## Proteome of sorted Ly6C-high classical blood monocytes from naive mice [1-272 of 5168]

Ly6C-high classical monocytes were sorted from the blood of adult C57BL/6J mice that had not received lipopolysaccharide and were housed in room air. Classical monocytes are the circulating precursors that enter inflamed tissues, including the injured lung, and become monocyte-derived macrophages. The study uses this material as a baseline for how lung injury, low oxygen and the growth factor CSF-1 alter monocyte number and character.

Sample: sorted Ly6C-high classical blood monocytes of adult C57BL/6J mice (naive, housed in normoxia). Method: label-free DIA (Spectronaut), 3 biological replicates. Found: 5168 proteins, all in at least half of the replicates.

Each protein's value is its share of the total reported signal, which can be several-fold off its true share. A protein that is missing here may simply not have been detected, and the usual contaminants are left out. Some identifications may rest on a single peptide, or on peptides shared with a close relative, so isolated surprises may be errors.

H4c1 (Histone H4): 100000 ppm; H2ac4/H2ac6/H2ac7/… (Histone H2A type 1-B): 95000 ppm; H2bc7 (Histone H2B type 1-F/J/L): 87000 ppm; H3c1 (Histone H3.1): 52000 ppm; Actb (Actin, cytoplasmic 1): 36000 ppm; H1-3 (Histone H1.3): 25000 ppm; H1-5 (Histone H1.5): 11000 ppm; H1-4 (Histone H1.4): 8200 ppm; H1-2 (Histone H1.2): 7800 ppm; Eef1a1 (Elongation factor 1-alpha 1): 3800 ppm; Gapdh (Glyceraldehyde-3-phosphate dehydrogenase): 3800 ppm; Cfl1 (Cofilin-1): 3700 ppm; Tuba1b (Tubulin alpha-1B chain): 3500 ppm; Vim (Vimentin): 3500 ppm; H1-1 (Histone H1.1): 3500 ppm; Hnrnpa2b1 (Heterogeneous nuclear ribonucleoproteins A2/B1): 3400 ppm; Tubb4b (Tubulin beta-4B chain): 3300 ppm; Hnrnpk (Heterogeneous nuclear ribonucleoprotein K): 3300 ppm; Pkm (Pyruvate kinase PKM): 3000 ppm; Atp5f1a (ATP synthase F(1) complex subunit alpha, mitochondrial): 2900 ppm; Tmsb4x (Thymosin beta-4): 2700 ppm; Hspa8 (Heat shock cognate 71 kDa protein): 2700 ppm; Coro1a (Coronin-1A): 2700 ppm.
Rdx (Radixin): 2600 ppm; Macroh2a1 (Core histone macro-H2A.1): 2600 ppm; Hsp90ab1 (Heat shock protein HSP 90-beta): 2300 ppm; Tkt (Transketolase): 2000 ppm; Plac8 (Placenta-specific gene 8 protein): 1900 ppm; Mpo (Myeloperoxidase): 1800 ppm; Rap1b (Ras-related protein Rap-1b): 1800 ppm; Hnrnpu (Heterogeneous nuclear ribonucleoprotein U): 1700 ppm; Atp5f1b (ATP synthase F(1) complex catalytic subunit beta, mitochondrial): 1700 ppm; Arpc4 (Actin-related protein 2/3 complex subunit 4): 1700 ppm; F13a1 (Coagulation factor XIII A chain): 1700 ppm; Thbs1 (Thrombospondin-1): 1700 ppm; Flna (Filamin-A): 1700 ppm; Lmnb1 (Lamin-B1): 1600 ppm; Lyz2 (Lysozyme C-2): 1500 ppm; Anxa2 (Annexin A2): 1500 ppm; Slc25a5 (ADP/ATP translocase 2): 1500 ppm; Myh9 (Myosin-9): 1500 ppm; Pdia3 (Protein disulfide-isomerase A3): 1500 ppm; Hnrnpa3 (Heterogeneous nuclear ribonucleoprotein A3): 1400 ppm; Pfn1 (Profilin-1): 1400 ppm; Msn (Moesin): 1400 ppm; Myl6 (Myosin light polypeptide 6): 1400 ppm.
S100a4 (Protein S100-A4): 1400 ppm; Rps6 (Small ribosomal subunit protein eS6): 1400 ppm; Sec16a (Protein transport protein Sec16A): 1400 ppm; Ppia (Peptidyl-prolyl cis-trans isomerase A): 1400 ppm; Hsp90b1 (Endoplasmin): 1300 ppm; H2az1/H2az2 (Histone H2A.Z): 1300 ppm; Arhgdib (Rho GDP-dissociation inhibitor 2): 1300 ppm; Psmd7 (26S proteasome non-ATPase regulatory subunit 7): 1300 ppm; Ptma (Prothymosin alpha): 1300 ppm; Rps3 (Small ribosomal subunit protein uS3): 1300 ppm; Hnrnpc (Heterogeneous nuclear ribonucleoproteins C1/C2): 1300 ppm; Hnrnpd (Heterogeneous nuclear ribonucleoprotein D0): 1200 ppm; Prdx1 (Peroxiredoxin-1): 1200 ppm; Tln1 (Talin-1): 1200 ppm; Hmgb2 (High mobility group protein B2): 1200 ppm; Rps16 (Small ribosomal subunit protein uS9): 1200 ppm; H2ac21 (Histone H2A type 2-B): 1200 ppm; Aldh2 (Aldehyde dehydrogenase, mitochondrial): 1100 ppm; Tuba4a (Tubulin alpha-4A chain): 1100 ppm; Eef2 (Elongation factor 2): 1100 ppm; Ncl (Nucleolin): 1100 ppm; Hba (Hemoglobin subunit alpha): 1100 ppm; Ywhaz (14-3-3 protein zeta/delta): 1100 ppm.
Prdx5 (Peroxiredoxin-5, mitochondrial): 1100 ppm; Lsp1 (Lymphocyte-specific protein 1): 1100 ppm; S100a10 (Protein S100-A10): 1100 ppm; Ctsg (Cathepsin G): 1100 ppm; Tpm3 (Tropomyosin alpha-3 chain): 1100 ppm; Srsf2 (Serine/arginine-rich splicing factor 2): 1100 ppm; Actbl2 (Beta-actin-like protein 2): 1100 ppm; Ubb/Ubc/Rps27a/… (Polyubiquitin-B): 1000 ppm; Hspa5 (Endoplasmic reticulum chaperone BiP): 1000 ppm; Rplp2 (Large ribosomal subunit protein P2): 1000 ppm; Rpl6 (Large ribosomal subunit protein eL6): 1000 ppm; Rpl18 (Large ribosomal subunit protein eL18): 1000 ppm; Cotl1 (Coactosin-like protein): 1000 ppm; Ywhab (14-3-3 protein beta/alpha): 990 ppm; Mdh2 (Malate dehydrogenase, mitochondrial): 970 ppm; Hnrnpa1 (Heterogeneous nuclear ribonucleoprotein A1): 960 ppm; Rps9 (Small ribosomal subunit protein uS4): 950 ppm; Ldha (L-lactate dehydrogenase A chain): 940 ppm; Tmpo (Lamina-associated polypeptide 2, isoforms beta/delta/epsilon/gamma): 940 ppm; Ddx17 (Probable ATP-dependent RNA helicase DDX17): 930 ppm; Rpl14 (Large ribosomal subunit protein eL14): 920 ppm; Tmsb10 (Thymosin beta-10): 900 ppm; Eno1 (Alpha-enolase): 900 ppm.
Rpl22 (Large ribosomal subunit protein eL22): 900 ppm; Acta1 (Actin, alpha skeletal muscle): 900 ppm; Bcr (Breakpoint cluster region protein): 890 ppm; Myl12b (Myosin regulatory light chain 12B): 890 ppm; Rpl23a (Large ribosomal subunit protein uL23): 880 ppm; Capza1 (F-actin-capping protein subunit alpha-1): 870 ppm; Srsf1 (Serine/arginine-rich splicing factor 1): 870 ppm; Actr3 (Actin-related protein 3): 860 ppm; Lbr (Delta(14)-sterol reductase LBR): 840 ppm; Ddx39a (ATP-dependent RNA helicase DDX39A): 820 ppm; Rps4x (Small ribosomal subunit protein eS4): 800 ppm; Rpl27a (Large ribosomal subunit protein uL15): 800 ppm; Tubb2a (Tubulin beta-2A chain): 800 ppm; Cox5a (Cytochrome c oxidase subunit 5A, mitochondrial): 800 ppm; Calr (Calreticulin): 790 ppm; Rpl8 (Large ribosomal subunit protein uL2): 770 ppm; Lcp1 (Plastin-2): 770 ppm; Rpl7 (Large ribosomal subunit protein uL30): 770 ppm; Anxa1 (Annexin A1): 760 ppm; Pld4 (5'-3' exonuclease PLD4): 760 ppm; Arpc5 (Actin-related protein 2/3 complex subunit 5): 760 ppm; Asb15 (Ankyrin repeat and SOCS box protein 15): 760 ppm; Rac1 (Ras-related C3 botulinum toxin substrate 1): 740 ppm.
Aldoa (Fructose-bisphosphate aldolase A): 740 ppm; Taldo1 (Transaldolase): 740 ppm; Eif4a1 (Eukaryotic initiation factor 4A-I): 740 ppm; Samhd1 (Deoxynucleoside triphosphate triphosphohydrolase SAMHD1): 730 ppm; Rps8 (Small ribosomal subunit protein eS8): 720 ppm; Gpx1 (Glutathione peroxidase 1): 710 ppm; Rps13 (Small ribosomal subunit protein uS15): 710 ppm; Calm1/Calm2/Calm3 (Calmodulin-1): 710 ppm; Hspa1l (Heat shock 70 kDa protein 1-like): 710 ppm; P4hb (Protein disulfide-isomerase): 710 ppm; Hnrnpm (Heterogeneous nuclear ribonucleoprotein M): 700 ppm; Tubb5 (Tubulin beta-5 chain): 690 ppm; Hsp90aa1 (Heat shock protein HSP 90-alpha): 690 ppm; Hnrnpab (Heterogeneous nuclear ribonucleoprotein A/B): 690 ppm; Rpsa (Small ribosomal subunit protein uS2): 690 ppm; Rpl13a (Large ribosomal subunit protein uL13): 680 ppm; Alox5ap (Arachidonate 5-lipoxygenase-activating protein): 680 ppm; Rps26 (Small ribosomal subunit protein eS26): 670 ppm; Anp32b (Acidic leucine-rich nuclear phosphoprotein 32 family member B): 670 ppm; Vcp (Transitional endoplasmic reticulum ATPase): 670 ppm; Pabpc1 (Polyadenylate-binding protein 1): 670 ppm; Rpl13 (Large ribosomal subunit protein eL13): 670 ppm; Rbmx (RNA-binding motif protein, X chromosome): 660 ppm.
Erp29 (Endoplasmic reticulum resident protein 29): 650 ppm; Rps18 (Small ribosomal subunit protein uS13): 650 ppm; Chil3 (Chitinase-like protein 3): 650 ppm; Rps3a (Small ribosomal subunit protein eS1): 640 ppm; Rpl35 (Large ribosomal subunit protein uL29): 640 ppm; Cltc (Clathrin heavy chain 1): 640 ppm; Khsrp (Far upstream element-binding protein 2): 640 ppm; Rps28 (Small ribosomal subunit protein eS28): 640 ppm; Set (Protein SET): 640 ppm; Ddx5 (Probable ATP-dependent RNA helicase DDX5): 630 ppm; Rps25 (Small ribosomal subunit protein eS25): 630 ppm; Txn (Thioredoxin): 630 ppm; Iqgap1 (Ras GTPase-activating-like protein IQGAP1): 630 ppm; Rack1 (Small ribosomal subunit protein RACK1): 630 ppm; Rpl7a (Large ribosomal subunit protein eL8): 630 ppm; Grik1 (Glutamate receptor ionotropic, kainate 1): 630 ppm; Ptpn6 (Tyrosine-protein phosphatase non-receptor type 6): 620 ppm; Erlin2 (Erlin-2): 620 ppm; Eftud2 (116 kDa U5 small nuclear ribonucleoprotein component): 620 ppm; Mtco2 (Cytochrome c oxidase subunit 2): 610 ppm; Rpl27 (Large ribosomal subunit protein eL27): 610 ppm; Hnrnpf (Heterogeneous nuclear ribonucleoprotein F): 610 ppm; Rps14 (Small ribosomal subunit protein uS11): 600 ppm.
Pgd (6-phosphogluconate dehydrogenase, decarboxylating): 600 ppm; Ran (GTP-binding nuclear protein Ran): 600 ppm; Esyt1 (Extended synaptotagmin-1): 600 ppm; Ctsc (Dipeptidyl peptidase 1): 590 ppm; Ywhae (14-3-3 protein epsilon): 590 ppm; Rps7 (Small ribosomal subunit protein eS7): 580 ppm; S100a6 (Protein S100-A6): 580 ppm; Rpl15 (Large ribosomal subunit protein eL15): 580 ppm; Hspe1 (10 kDa heat shock protein, mitochondrial): 580 ppm; Copg2 (Coatomer subunit gamma-2): 580 ppm; Rab7a (Ras-related protein Rab-7a): 580 ppm; Anxa6 (Annexin A6): 570 ppm; Anxa5 (Annexin A5): 570 ppm; Cs (Citrate synthase, mitochondrial): 570 ppm; Rps5 (Small ribosomal subunit protein uS7): 560 ppm; Arpc3 (Actin-related protein 2/3 complex subunit 3): 560 ppm; Sfpq (Splicing factor, proline- and glutamine-rich): 550 ppm; Srsf3 (Serine/arginine-rich splicing factor 3): 540 ppm; Hspd1 (60 kDa heat shock protein, mitochondrial): 540 ppm; Eif5a (Eukaryotic translation initiation factor 5A-1): 540 ppm; Cox4i1 (Cytochrome c oxidase subunit 4 isoform 1, mitochondrial): 540 ppm; Rps2 (Small ribosomal subunit protein uS5): 540 ppm; Rpl3 (Large ribosomal subunit protein uL3): 540 ppm.
Rpl11 (Large ribosomal subunit protein uL5): 540 ppm; Wdr1 (WD repeat-containing protein 1): 540 ppm; Hspa9 (Stress-70 protein, mitochondrial): 530 ppm; Rps15a (Small ribosomal subunit protein uS8): 530 ppm; Hmgb1 (High mobility group protein B1): 530 ppm; Sod1 (Superoxide dismutase [Cu-Zn]): 530 ppm; Syncrip (Heterogeneous nuclear ribonucleoprotein Q): 520 ppm; Mdh1 (Malate dehydrogenase, cytoplasmic): 520 ppm; Myh11 (Myosin-11): 520 ppm; Itgb2 (Integrin beta-2): 520 ppm; Snrpd3 (Small nuclear ribonucleoprotein Sm D3): 520 ppm; Rpl4 (Large ribosomal subunit protein uL4): 520 ppm; Ptbp1 (Polypyrimidine tract-binding protein 1): 520 ppm; Elavl1 (ELAV-like protein 1): 520 ppm; Srsf7 (Serine/arginine-rich splicing factor 7): 520 ppm; Rps12 (Small ribosomal subunit protein eS12): 510 ppm; Zyx (Zyxin): 510 ppm; Psma1 (Proteasome subunit alpha type-1): 510 ppm; Rplp0 (Large ribosomal subunit protein uL10): 510 ppm; G6pdx (Glucose-6-phosphate 1-dehydrogenase X): 510 ppm; Ppib (Peptidyl-prolyl cis-trans isomerase B): 500 ppm; Pcbp1 (Poly(rC)-binding protein 1): 500 ppm; Pyhin1 (Pyrin and HIN domain-containing protein 1): 500 ppm.
Rpl19 (Large ribosomal subunit protein eL19): 500 ppm; Actr2 (Actin-related protein 2): 490 ppm; Rpl10a (Large ribosomal subunit protein uL1): 490 ppm; Trim28 (Transcription intermediary factor 1-beta): 490 ppm; Arpc1b (Actin-related protein 2/3 complex subunit 1B): 490 ppm; Rps10 (Small ribosomal subunit protein eS10): 490 ppm; Mrs2 (Magnesium transporter MRS2 homolog, mitochondrial): 480 ppm; Gnai2 (Guanine nucleotide-binding protein G(i) subunit alpha-2): 480 ppm; Ctsz (Cathepsin Z): 480 ppm; Raly (RNA-binding protein Raly): 480 ppm; Nono (Non-POU domain-containing octamer-binding protein): 470 ppm; Plec (Plectin): 470 ppm; Ctss (Cathepsin S): 470 ppm; S100a11 (Protein S100-A11): 470 ppm; Sh3bgrl3 (SH3 domain-binding glutamic acid-rich-like protein 3): 460 ppm; Clic1 (Chloride intracellular channel protein 1): 460 ppm; Cct8 (T-complex protein 1 subunit theta): 460 ppm; Gstm1 (Glutathione S-transferase Mu 1): 450 ppm; Lgals3 (Galectin-3): 450 ppm; Slc25a3 (Solute carrier family 25 member 3): 450 ppm; Cox6c (Cytochrome c oxidase subunit 6C): 450 ppm; Rps19 (Small ribosomal subunit protein eS19): 450 ppm; Hnrnph2 (Heterogeneous nuclear ribonucleoprotein H2): 440 ppm.
Rab11a (Ras-related protein Rab-11A): 440 ppm; Rpl17 (Large ribosomal subunit protein uL22): 430 ppm; Uggt1 (UDP-glucose:glycoprotein glucosyltransferase 1): 430 ppm; Srsf4 (Serine/arginine-rich splicing factor 4): 430 ppm; Got2 (Aspartate aminotransferase, mitochondrial): 430 ppm; Pcbp2 (Poly(rC)-binding protein 2): 430 ppm; Aldh1b1 (Aldehyde dehydrogenase X, mitochondrial): 430 ppm; Clta (Clathrin light chain A): 420 ppm; Tagln2 (Transgelin-2): 420 ppm; Cox5b (Cytochrome c oxidase subunit 5B, mitochondrial): 420 ppm; Npm1 (Nucleophosmin): 420 ppm; Psma3 (Proteasome subunit alpha type-3): 420 ppm; Eef1g (Elongation factor 1-gamma): 410 ppm; Pgk1 (Phosphoglycerate kinase 1): 410 ppm; Fga (Fibrinogen alpha chain): 410 ppm; Snrnp70 (U1 small nuclear ribonucleoprotein 70 kDa): 400 ppm; Kctd12 (BTB/POZ domain-containing protein KCTD12): 400 ppm; Has1 (Hyaluronan synthase 1): 400 ppm; Rpl23 (Large ribosomal subunit protein uL14): 400 ppm; Pdia6 (Protein disulfide-isomerase A6): 400 ppm; Capzb (F-actin-capping protein subunit beta): 390 ppm; Rps20 (Small ribosomal subunit protein uS10): 390 ppm; Pls3 (Plastin-3): 390 ppm.
Cycs (Cytochrome c, somatic): 390 ppm; Cap1 (Adenylyl cyclase-associated protein 1): 390 ppm; Lmnb2 (Lamin-B2): 390 ppm; Ifi204 (Interferon-activable protein 204): 390 ppm; Atp5po (ATP synthase peripheral stalk subunit OSCP, mitochondrial): 380 ppm; Rab5a (Ras-related protein Rab-5A): 380 ppm; Arhgdia (Rho GDP-dissociation inhibitor 1): 380 ppm; Etfb (Electron transfer flavoprotein subunit beta): 380 ppm; Hnrnpl (Heterogeneous nuclear ribonucleoprotein L): 380 ppm; Capza2 (F-actin-capping protein subunit alpha-2): 380 ppm; Ddx39b (Spliceosome RNA helicase Ddx39b): 380 ppm; Aco2 (Aconitate hydratase, mitochondrial): 380 ppm; Ddx3x (ATP-dependent RNA helicase DDX3X): 380 ppm; Ywhah (14-3-3 protein eta): 370 ppm; H2ac20 (Histone H2A type 2-C): 370 ppm; Snrpb/Snrpn (Small nuclear ribonucleoprotein-associated protein B): 370 ppm; Tpm4 (Tropomyosin alpha-4 chain): 370 ppm; Rpl12 (Large ribosomal subunit protein uL11): 370 ppm; Hexb (Beta-hexosaminidase subunit beta): 370 ppm.

Core and linker histones, actin, tubulins and other abundant housekeeping proteins lead the list, as expected for whole sorted cells digested directly. Myeloid markers such as Lyz2 and Plac8, the leukocyte protein Coro1a and the granule enzyme Mpo rank highly. Thrombospondin-1 may point to platelets carried along with the sorted cells, so this signal need not come from the monocytes themselves.